## pepS – Aminopeptidase PepS, Staphylococcus aureus

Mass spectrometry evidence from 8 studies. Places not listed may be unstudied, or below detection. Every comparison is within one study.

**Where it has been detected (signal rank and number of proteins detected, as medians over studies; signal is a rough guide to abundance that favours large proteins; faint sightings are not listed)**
cultured cells | no. 310 of 1300 (8 studies, middle half 300 to 430)

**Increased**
500 µM 2,2-dipyridyl (6 h) vs untreated [Staphylococcus aureus USA300 LAC wild-type cells grown in TSB]: 1.6× (n=3)
growth on bovine serum vs growth on BHI [Staphylococcus aureus JE2 (MRSA) cultures grown on agar]: 2× (n=5)

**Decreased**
growth in milk vs growth on BHI [Staphylococcus aureus JE2 (MRSA) cultures grown on agar]: 2.1× (n=5)
growth in milk vs growth on bovine serum [Staphylococcus aureus JE2 (MRSA) cultures grown on agar]: 4× (n=5)

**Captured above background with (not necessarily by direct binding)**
3 µM L15 probe vs DMSO [Staphylococcus aureus USA300 Lac (JE2) cells, UV-irradiated, biotin-clicked and streptavidin-enriched]: 4.6× (n=4)
6 µM L15 probe vs DMSO [Staphylococcus aureus USA300 Lac (JE2) cells, UV-irradiated, biotin-clicked and streptavidin-enriched]: 7.7× (n=4)